## plecb – Plectin b in Danio rerio

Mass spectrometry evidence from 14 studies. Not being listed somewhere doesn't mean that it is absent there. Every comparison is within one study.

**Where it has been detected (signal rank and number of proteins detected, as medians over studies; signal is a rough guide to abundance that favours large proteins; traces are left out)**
  sperm  no. 69 of 4700 (1 study)
  ventricle  no. 180 of 5000 (1 study)
  larva  no. 220 of 3700 (2 studies, 200 to 250)
  atrium  no. 340 of 5300 (1 study)
  eye  no. 360 of 2700 (1 study)
  larval trunk  no. 520 of 5700 (1 study)
  heart  no. 280 of 1200 (1 study)
  heart ventricle  no. 200 of 440 (1 study)
  PAC2 cells  no. 820 of 6400 (1 study)
  gastrointestinal tract  no. 430 of 1700 (1 study)
  embryo  no. 480 of 1500 (1 study)
  liver  no. 1200 of 5200 (1 study)

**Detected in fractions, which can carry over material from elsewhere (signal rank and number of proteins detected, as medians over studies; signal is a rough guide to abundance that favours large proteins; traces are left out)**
  lens, nucleus  no. 110 of 1500 (1 study)
  heart ventricle, half-decellularized extracellular matrix  no. 56 of 370 (1 study)
  heart ventricle, decellularized extracellular matrix  no. 69 of 360 (1 study)
  skeletal muscle, mitochondria  no. 130 of 1100 (1 study)
  lens, cortex  no. 230 of 1600 (1 study)

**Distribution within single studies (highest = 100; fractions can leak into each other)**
  fractions of heart ventricle: decellularized extracellular matrix 100, half-decellularized extracellular matrix 93, whole 20

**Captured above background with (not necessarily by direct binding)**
  fully decellularized vs native whole ventricles, in ventricles of adult zebrafish hearts: 4.9x (n=3)
  half-decellularized vs native whole ventricles, in ventricles of adult zebrafish hearts: 5x (n=3)

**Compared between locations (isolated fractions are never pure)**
  lens nucleus vs lens cortex, in lens of adult wild-type AB zebrafish: 2.6x higher (n=3)